hisZ (ATP phosphoribosyltransferase regulatory subunit), Staphylococcus aureus

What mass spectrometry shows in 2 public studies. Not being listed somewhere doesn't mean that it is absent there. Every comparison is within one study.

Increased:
Staphylococcus aureus JE2 (MRSA) cultures grown on agar | growth on bovine serum vs growth on BHI | quantified only in Serum (n=5)
Staphylococcus aureus JE2 (MRSA) cultures grown on agar | growth in milk vs growth on BHI | quantified only in Milk (n=5)
Staphylococcus aureus JE2 (MRSA) cultures grown on agar | growth in milk vs growth on bovine serum | 1.6× (n=5)

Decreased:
cells of Staphylococcus aureus USA300 LAC grown in TSB | 6 h vs 3 h of growth | 1.5× (n=4)
cells of Staphylococcus aureus USA300 LAC grown in TSB | 16 h vs 3 h of growth | 1.5× (n=4)